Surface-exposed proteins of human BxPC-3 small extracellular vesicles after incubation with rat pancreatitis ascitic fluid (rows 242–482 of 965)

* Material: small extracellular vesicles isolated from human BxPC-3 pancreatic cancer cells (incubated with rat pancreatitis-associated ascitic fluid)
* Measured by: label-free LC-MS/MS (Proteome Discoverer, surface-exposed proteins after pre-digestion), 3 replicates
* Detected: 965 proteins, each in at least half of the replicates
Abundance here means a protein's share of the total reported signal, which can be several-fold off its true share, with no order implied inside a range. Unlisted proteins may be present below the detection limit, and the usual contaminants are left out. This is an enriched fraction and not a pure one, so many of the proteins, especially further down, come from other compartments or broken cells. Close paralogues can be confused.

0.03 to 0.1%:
* ABCC1 – Multidrug resistance-associated protein 1	annotated in: cell membrane and basolateral cell membrane
* ACTN1 – Alpha-actinin-1	annotated in: cytoplasm and cytoskeleton
* ACTR2 – Actin-related protein 2	annotated in: cytoplasm and cytoskeleton
* ACTR3 – Actin-related protein 3	annotated in: cytoplasm and cytoskeleton
* ADAM10 – Disintegrin and metalloproteinase domain-containing protein 10	annotated in: cell membrane and Golgi
* Alcam – CD166 antigen from Rattus norvegicus	annotated in: cell membrane and cell projection
* APLP2 – Amyloid beta precursor like protein 2	annotated in: cell membrane and nucleus
* ARHGDIA – Rho GDP-dissociation inhibitor 1	annotated in: cytoplasm
* ASS1 – Argininosuccinate synthase	annotated in: cytoplasm and cytosol
* ATIC – Bifunctional purine biosynthesis protein ATIC	annotated in: cytoplasm and cytosol
* BROX – BRO1 domain-containing protein BROX	annotated in: nucleus
* C9 – Complement component C9 from Rattus norvegicus	annotated in: secreted and target cell membrane
* Calm3 – Calmodulin-3 from Rattus norvegicus	annotated in: cytoplasm and cytoskeleton
* CD9 – CD9 antigen	annotated in: cell membrane and membrane
* Cdc42 – Cell division control protein 42 homolog from Rattus norvegicus	annotated in: cell membrane and midbody
* CDCP1 – CUB domain-containing protein 1	annotated in: cell membrane and secreted
* CDH3 – Cadherin-3	annotated in: cell membrane
* CHMP2B – Charged multivesicular body protein 2b	annotated in: cytoplasm and cytosol
* CLTA – Clathrin light chain A	annotated in: cytoplasmic vesicle membrane and membrane
* COL12A1 – Collagen alpha-1(XII) chain	annotated in: secreted and extracellular space
* COLGALT1 – Procollagen galactosyltransferase 1	annotated in: endoplasmic reticulum
* Cp – Ceruloplasmin from Rattus norvegicus	annotated in: secreted
* CPNE1 – Copine-1	annotated in: nucleus and cytoplasm
* CRABP2 – Cellular retinoic acid-binding protein 2	annotated in: cytoplasm and endoplasmic reticulum
* CS – Citrate synthase, mitochondrial	annotated in: mitochondrion
* CTSH – Pro-cathepsin H	annotated in: lysosome
* DHX15 – ATP-dependent RNA helicase DHX15	annotated in: nucleus and nucleolus
* EHD2 – EH domain-containing protein 2	annotated in: cell membrane and membrane
* EIF2S1 – Eukaryotic translation initiation factor 2 subunit 1	annotated in: cytoplasm and stress granule
* EIF2S3 – Eukaryotic translation initiation factor 2 subunit 3	annotated in: cytoplasm and cytosol
* EIF3A – Eukaryotic translation initiation factor 3 subunit A	annotated in: cytoplasm
* EIF3C – Eukaryotic translation initiation factor 3 subunit C	annotated in: cytoplasm
* Eif3e – Eukaryotic translation initiation factor 3 subunit E from Rattus norvegicus	annotated in: cytoplasm and nucleus
* EPCAM – Epithelial cell adhesion molecule	annotated in: lateral cell membrane and cell junction
* EPHB4 – Ephrin type-B receptor 4	annotated in: cell membrane
* F11R – Junctional adhesion molecule A	annotated in: cell junction and tight junction
* F3 – Tissue factor	annotated in: membrane and secreted
* FERMT1 – Fermitin family homolog 1	annotated in: cytoplasm and cytoskeleton
* Fetub – Fetuin-B from Rattus norvegicus	annotated in: secreted
* FKBP4 – Peptidyl-prolyl cis-trans isomerase FKBP4	annotated in: cytoplasm and cytosol
* FLOT2 – Flotillin-2	annotated in: cell membrane and membrane
* Gabarapl2 – Gamma-aminobutyric acid receptor-associated protein-like 2 from Rattus norvegicus	annotated in: cytoplasmic vesicle and autophagosome
* GIPC1 – PDZ domain-containing protein GIPC1	annotated in: cytoplasm and membrane
* GNAS – Guanine nucleotide-binding protein G(s) subunit alpha isoforms XLas	annotated in: cell membrane and apical cell membrane
* Gnb2 – Guanine nucleotide-binding protein G(I)/G(S)/G(T) subunit beta-2 from Rattus norvegicus	annotated in: cytoplasm and perinuclear region
* GNG12 – Guanine nucleotide-binding protein G(I)/G(S)/G(O) subunit gamma-12	annotated in: cell membrane
* GPRC5A – Retinoic acid-induced protein 3	annotated in: cell membrane and cytoplasmic vesicle membrane
* H1-3 – Histone H1.3	annotated in: nucleus and chromosome
* H2az1 – Histone H2A.Z from Rattus norvegicus	annotated in: nucleus and chromosome
* Hnrnpa2b1 – Heterogeneous nuclear ribonucleoproteins A2/B1 from Rattus norvegicus	annotated in: nucleus and cytoplasm
* HNRNPD – Heterogeneous nuclear ribonucleoprotein D0	annotated in: nucleus and cytoplasm
* HNRNPU – Heterogeneous nuclear ribonucleoprotein U	annotated in: nucleus and chromosome
* HSPA4 – Heat shock 70 kDa protein 4	annotated in: cytoplasm
* HSPG2 – Basement membrane-specific heparan sulfate proteoglycan core protein	annotated in: secreted and extracellular space
* HSPH1 – Heat shock protein 105 kDa	annotated in: cytoplasm
* HYOU1 – Hypoxia up-regulated protein 1	annotated in: endoplasmic reticulum
* IFNGR1 – Interferon gamma receptor 1	annotated in: cell membrane
* ITGA5 – Integrin alpha-5	annotated in: cell membrane and cell junction
* Itih3 – Inter-alpha-trypsin inhibitor heavy chain H3 from Rattus norvegicus	annotated in: secreted
* KIF5B – Kinesin-1 heavy chain	annotated in: cytoplasm and cytoskeleton
* KRT18 – Keratin, type I cytoskeletal 18	annotated in: nucleus and cytoplasm
* KRT8 – Keratin, type II cytoskeletal 8	annotated in: cytoplasm and nucleus
* LAMA3 – Laminin subunit alpha-3	annotated in: secreted and extracellular space
* LDLR – Low-density lipoprotein receptor	annotated in: cell membrane and membrane
* LGALS1 – Galectin-1	annotated in: secreted and extracellular space
* LRRC8A – Volume-regulated anion channel subunit LRRC8A	annotated in: cell membrane and lysosome
* MARS1 – Methionine--tRNA ligase, cytoplasmic	annotated in: cytoplasm and cytosol
* MDH2 – Malate dehydrogenase, mitochondrial	annotated in: mitochondrion
* MMP14 – Matrix metalloproteinase-14	annotated in: cell membrane and melanosome
* MPZL2 – Myelin protein zero-like protein 2	annotated in: membrane
* MYL6 – Myosin light polypeptide 6
* NCL – Nucleolin	annotated in: nucleus and nucleolus
* NHERF1 – Na(+)/H(+) exchange regulatory cofactor NHE-RF1	annotated in: cytoplasm and apical cell membrane
* NPC1 – NPC intracellular cholesterol transporter 1	annotated in: late endosome membrane and lysosome
* PA2G4 – Proliferation-associated protein 2G4	annotated in: cytoplasm and nucleus
* PACSIN2 – Protein kinase C and casein kinase substrate in neurons protein 2	annotated in: cytoplasm and cytoskeleton
* PFKP – ATP-dependent 6-phosphofructokinase, platelet type	annotated in: cytoplasm
* PFN1 – Profilin-1	annotated in: cytoplasm and cytoskeleton
* PHGDH – D-3-phosphoglycerate dehydrogenase
* PKP3 – Plakophilin-3	annotated in: nucleus and cell junction
* PPP2R1A – Serine/threonine-protein phosphatase 2A 65 kDa regulatory subunit A alpha isoform	annotated in: cytoplasm and nucleus
* PRDX2 – Peroxiredoxin-2	annotated in: cytoplasm
* PRDX6 – Peroxiredoxin-6	annotated in: cytoplasm and lysosome
* PREP – Prolyl endopeptidase	annotated in: cytoplasm
* PRKAR1A – cAMP-dependent protein kinase type I-alpha regulatory subunit	annotated in: cell membrane
* PRPF19 – Pre-mRNA-processing factor 19	annotated in: nucleus and nucleoplasm
* PSMC2 – 26S proteasome regulatory subunit 7	annotated in: cytoplasm
* PSMD1 – 26S proteasome non-ATPase regulatory subunit 1
* Psmd11 – 26S proteasome non-ATPase regulatory subunit 11 from Rattus norvegicus	annotated in: nucleus and cytoplasm
* PSMD3 – 26S proteasome non-ATPase regulatory subunit 3
* PYGB – Glycogen phosphorylase, brain form
* Rab1A – Ras-related protein Rab-1A from Rattus norvegicus	annotated in: Golgi and endoplasmic reticulum
* RAB21 – Ras-related protein Rab-21	annotated in: endoplasmic reticulum and Golgi
* Rab35 – Ras-related protein Rab-35 from Rattus norvegicus	annotated in: cell membrane and membrane
* RAB5C – Ras-related protein Rab-5C	annotated in: cell membrane and early endosome membrane
* RAB6A – Ras-related protein Rab-6A	annotated in: Golgi and cytoplasmic vesicle
* Rap2b – Ras-related protein Rap-2b from Rattus norvegicus	annotated in: recycling endosome membrane
* RCC1 – Regulator of chromosome condensation	annotated in: nucleus and chromosome
* Rpl11 – Large ribosomal subunit protein uL5 from Rattus norvegicus	annotated in: nucleus and nucleolus
* RPL13A – Large ribosomal subunit protein uL13	annotated in: cytoplasm
* Rpl3 – Large ribosomal subunit protein uL3 from Rattus norvegicus	annotated in: nucleus and nucleolus
* Rpl35a – Large ribosomal subunit protein eL33 from Rattus norvegicus	annotated in: cytoplasm
* RPL4 – Large ribosomal subunit protein uL4	annotated in: cytoplasm
* RPL6 – Large ribosomal subunit protein eL6	annotated in: cytoplasm and cytosol
* RPL7 – Large ribosomal subunit protein uL30	annotated in: cytoplasm
* RPLP0 – Large ribosomal subunit protein uL10	annotated in: nucleus and cytoplasm
* Rps15a – Small ribosomal subunit protein uS8 from Rattus norvegicus	annotated in: cytoplasm and nucleus
* Rps16 – Small ribosomal subunit protein uS9 from Rattus norvegicus	annotated in: cytoplasm and nucleus
* Rps18 – Small ribosomal subunit protein uS13 from Rattus norvegicus	annotated in: cytoplasm
* RPS3A – Small ribosomal subunit protein eS1	annotated in: cytoplasm and nucleus
* RRAS – Ras-related protein R-Ras	annotated in: cell membrane
* RUVBL2 – RuvB-like 2	annotated in: nucleus and nucleoplasm
* SCARB2 – Lysosome membrane protein 2	annotated in: lysosome
* SEPTIN2 – Septin-2	annotated in: cytoplasm and cytoskeleton
* SF3B1 – Splicing factor 3B subunit 1	annotated in: nucleus
* SHMT2 – Serine hydroxymethyltransferase, mitochondrial	annotated in: mitochondrion and cytoplasm
* SLC38A5 – Sodium-coupled neutral amino acid transporter 5	annotated in: cell membrane
* SNRNP200 – U5 small nuclear ribonucleoprotein 200 kDa helicase	annotated in: nucleus
* SRSF1 – Serine/arginine-rich splicing factor 1	annotated in: cytoplasm and nucleus
* Srsf2 – Serine/arginine-rich splicing factor 2 from Rattus norvegicus	annotated in: nucleus
* STAT1 – Signal transducer and activator of transcription 1-alpha/beta	annotated in: cytoplasm and nucleus
* TES – Testin	annotated in: cytoplasm and cell junction
* TMEM59 – Transmembrane protein 59	annotated in: late endosome membrane and lysosome
* Tpbg – Trophoblast glycoprotein from Rattus norvegicus	annotated in: cell membrane
* TPI1 – Triosephosphate isomerase	annotated in: cytoplasm
* Try3 – Cationic trypsin-3 from Rattus norvegicus	annotated in: secreted and extracellular space
* TXN – Thioredoxin	annotated in: nucleus and cytoplasm
* UGDH – UDP-glucose 6-dehydrogenase
* VAMP3 – Vesicle-associated membrane protein 3	annotated in: early endosome membrane and recycling endosome membrane
* VAMP8 – Vesicle-associated membrane protein 8	annotated in: lysosome and early endosome membrane
* Vcp – Transitional endoplasmic reticulum ATPase from Rattus norvegicus	annotated in: cytoplasm and cytosol
* VTA1 – Vacuolar protein sorting-associated protein VTA1 homolog	annotated in: cytoplasm and endosome membrane
* XRCC6 – X-ray repair cross-complementing protein 6	annotated in: nucleus and chromosome
* YES1 – Tyrosine-protein kinase Yes	annotated in: cell membrane and cytoplasm
* YWHAB – 14-3-3 protein beta/alpha	annotated in: cytoplasm and melanosome

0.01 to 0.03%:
* AARS1 – Alanine--tRNA ligase, cytoplasmic	annotated in: cytoplasm and nucleus
* AKR1B1 – Aldo-keto reductase family 1 member B1	annotated in: cytoplasm
* ANXA8 – Annexin A8
* Ap2m1 – AP-2 complex subunit mu from Rattus norvegicus	annotated in: cell membrane and membrane
* APRT – Adenine phosphoribosyltransferase	annotated in: cytoplasm
* ARF4 – ADP-ribosylation factor 4	annotated in: Golgi and membrane
* ARPC4 – Actin-related protein 2/3 complex subunit 4	annotated in: cytoplasm and cytoskeleton
* BRK1 – Protein BRICK1	annotated in: cytoplasm and cytoskeleton
* BUB3 – Mitotic checkpoint protein BUB3	annotated in: nucleus and chromosome
* CAVIN1 – Caveolae-associated protein 1	annotated in: membrane and caveola
* CBX3 – Chromobox protein homolog 3	annotated in: nucleus
* CD276 – CD276 antigen	annotated in: membrane
* CD46 – Membrane cofactor protein	annotated in: cytoplasmic vesicle and secretory vesicle
* CD99 – CD99 antigen	annotated in: membrane
* CDH1 – Cadherin-1	annotated in: cell junction and adherens junction
* CDK1 – Cyclin-dependent kinase 1	annotated in: nucleus and cytoplasm
* Ces1c – Carboxylesterase 1C from Rattus norvegicus	annotated in: endoplasmic reticulum
* CHMP1A – Charged multivesicular body protein 1a	annotated in: cytoplasm and endosome membrane
* COPB2 – Coatomer subunit beta'	annotated in: cytoplasm and cytosol
* COPG1 – Coatomer subunit gamma-1	annotated in: cytoplasm and Golgi
* CORO1A – Coronin-1A	annotated in: cytoplasm and cytoskeleton
* COTL1 – Coactosin-like protein	annotated in: cytoplasm and cytoskeleton
* Cpa1 – Carboxypeptidase A1 from Rattus norvegicus	annotated in: secreted
* CST3 – Cystatin-C	annotated in: secreted
* DDX39B – Spliceosome RNA helicase DDX39B	annotated in: nucleus and cytoplasm
* DYNC1LI1 – Cytoplasmic dynein 1 light intermediate chain 1	annotated in: cytoplasm and chromosome
* EEF1B2 – Elongation factor 1-beta
* EEF1D – Elongation factor 1-delta	annotated in: nucleus
* EIF4A3 – Eukaryotic initiation factor 4A-III	annotated in: nucleus and cytoplasm
* Eif5a – Eukaryotic translation initiation factor 5A-1 from Rattus norvegicus	annotated in: cytoplasm and nucleus
* FABP5 – Fatty acid-binding protein 5	annotated in: cytoplasm and nucleus
* FAM3C – Protein FAM3C	annotated in: secreted and cytoplasmic vesicle
* FARSB – Phenylalanine--tRNA ligase beta subunit	annotated in: cytoplasm
* FKBP1A – Peptidyl-prolyl cis-trans isomerase FKBP1A	annotated in: cytoplasm and cytosol
* GFPT1 – Glutamine--fructose-6-phosphate aminotransferase [isomerizing] 1
* GFUS – GDP-L-fucose synthase
* GNAI2 – Guanine nucleotide-binding protein G(i) subunit alpha-2	annotated in: cytoplasm and cytoskeleton
* Golga7 – Golgin subfamily A member 7 from Rattus norvegicus	annotated in: Golgi
* GPRC5C – G-protein coupled receptor family C group 5 member C	annotated in: cell membrane and cytoplasmic vesicle membrane
* HEXB – Beta-hexosaminidase subunit beta	annotated in: lysosome and cytoplasmic vesicle
* HLA-A – HLA class I histocompatibility antigen, A alpha chain	annotated in: cell membrane and endoplasmic reticulum
* HLA-B – HLA class I histocompatibility antigen, B alpha chain	annotated in: cell membrane and endoplasmic reticulum
* HNRNPC – Heterogeneous nuclear ribonucleoproteins C1/C2	annotated in: nucleus
* HNRNPL – Heterogeneous nuclear ribonucleoprotein L	annotated in: nucleus and nucleoplasm
* HS3ST1 – Heparan sulfate glucosamine 3-O-sulfotransferase 1	annotated in: Golgi
* HSPA9 – Stress-70 protein, mitochondrial	annotated in: mitochondrion and nucleus
* Jag1 – Protein jagged-1 from Rattus norvegicus	annotated in: membrane and cell membrane
* KARS1 – Lysine--tRNA ligase	annotated in: cytoplasm and cytosol
* KPNB1 – Importin subunit beta-1	annotated in: cytoplasm and nucleus
* LAMP1 – Lysosome-associated membrane glycoprotein 1	annotated in: lysosome and endosome membrane
* LRP10 – Low-density lipoprotein receptor-related protein 10	annotated in: membrane and coated pit
* MAPK1 – Mitogen-activated protein kinase 1	annotated in: cytoplasm and cytoskeleton
* NARS1 – Asparagine--tRNA ligase, cytoplasmic	annotated in: cytoplasm
* NPEPPS – Puromycin-sensitive aminopeptidase	annotated in: cytoplasm and cytosol
* NPM1 – Nucleophosmin	annotated in: nucleus and nucleolus
* NT5E – 5'-nucleotidase	annotated in: cell membrane
* OLA1 – Obg-like ATPase 1	annotated in: cytoplasm and nucleus
* PACSIN3 – Protein kinase C and casein kinase substrate in neurons protein 3	annotated in: cytoplasm and cell membrane
* PCDH1 – Protocadherin-1	annotated in: cell junction and cell membrane
* PCDH7 – Protocadherin-7	annotated in: cell membrane
* PCK2 – Phosphoenolpyruvate carboxykinase [GTP], mitochondrial	annotated in: mitochondrion
* PDIA4 – Protein disulfide-isomerase A4	annotated in: endoplasmic reticulum and melanosome
* PGAM1 – Phosphoglycerate mutase 1
* PGM1 – Phosphoglucomutase-1	annotated in: cytoplasm
* PLOD1 – Procollagen-lysine,2-oxoglutarate 5-dioxygenase 1	annotated in: rough endoplasmic reticulum membrane
* Ppp2r2a – Serine/threonine-protein phosphatase 2A 55 kDa regulatory subunit B alpha isoform from Rattus norvegicus
* PRMT5 – Protein arginine N-methyltransferase 5	annotated in: cytoplasm and nucleus
* PRSS3 – Trypsin-3	annotated in: secreted
* PSMA1 – Proteasome subunit alpha type-1	annotated in: cytoplasm and nucleus
* PSMD12 – 26S proteasome non-ATPase regulatory subunit 12
* PSMD13 – 26S proteasome non-ATPase regulatory subunit 13
* PSMD2 – 26S proteasome non-ATPase regulatory subunit 2
* Rab2a – Ras-related protein Rab-2A from Rattus norvegicus	annotated in: endoplasmic reticulum and melanosome
* RARS1 – Arginine--tRNA ligase, cytoplasmic	annotated in: cytoplasm and cytosol
* RNH1 – Ribonuclease inhibitor	annotated in: cytoplasm and nucleus
* RPL13 – Large ribosomal subunit protein eL13	annotated in: cytoplasm
* Rpl19 – Large ribosomal subunit protein eL19 from Rattus norvegicus	annotated in: cytoplasm
* RPL28 – Large ribosomal subunit protein eL28	annotated in: cytoplasm
* RPL5 – Large ribosomal subunit protein uL18	annotated in: cytoplasm and nucleus
* Rps25 – Small ribosomal subunit protein eS25 from Rattus norvegicus	annotated in: cytoplasm
* Rps26 – Small ribosomal subunit protein eS26 from Rattus norvegicus	annotated in: cytoplasm and cytosol
* RRAS2 – Ras-related protein R-Ras2	annotated in: cell membrane and Golgi
* SEPTIN9 – Septin-9	annotated in: cytoplasm and cytoskeleton
* SLC12A2 – Solute carrier family 12 member 2	annotated in: basolateral cell membrane
* SLC16A3 – Monocarboxylate transporter 4	annotated in: cell membrane and basolateral cell membrane
* SLK – STE20-like serine/threonine-protein kinase	annotated in: cytoplasm
* Snx3 – Sorting nexin-3 from Rattus norvegicus	annotated in: early endosome and cytoplasmic vesicle
* SORD – Sorbitol dehydrogenase	annotated in: mitochondrion and cell projection
* SPTLC1 – Serine palmitoyltransferase 1	annotated in: endoplasmic reticulum
* SRSF3 – Serine/arginine-rich splicing factor 3	annotated in: nucleus and cytoplasm
* ST13 – Hsc70-interacting protein	annotated in: cytoplasm
* ST14 – Suppressor of tumorigenicity 14 protein	annotated in: membrane
* STIP1 – Stress-induced-phosphoprotein 1	annotated in: cytoplasm and nucleus
* STX4 – Syntaxin-4	annotated in: cell membrane and cell projection
* STXBP3 – Syntaxin-binding protein 3	annotated in: cytoplasm and cytosol
* SYNGR2 – Synaptogyrin-2	annotated in: cytoplasmic vesicle membrane and cytoplasmic vesicle
* TALDO1 – Transaldolase	annotated in: nucleus and cytoplasm
* TINAGL1 – Tubulointerstitial nephritis antigen-like	annotated in: secreted
* TM9SF4 – Transmembrane 9 superfamily member 4	annotated in: membrane and Golgi
* Ttr – Transthyretin from Rattus norvegicus	annotated in: secreted
* VARS1 – Valine--tRNA ligase
* VPS35 – Vacuolar protein sorting-associated protein 35	annotated in: cytoplasm and membrane
* VPS37B – Vacuolar protein sorting-associated protein 37B	annotated in: late endosome membrane
* XPO1 – Exportin-1	annotated in: cytoplasm and nucleus
* YWHAQ – 14-3-3 protein theta	annotated in: cytoplasm
* ZDHHC5 – Palmitoyltransferase ZDHHC5	annotated in: cell membrane and synapse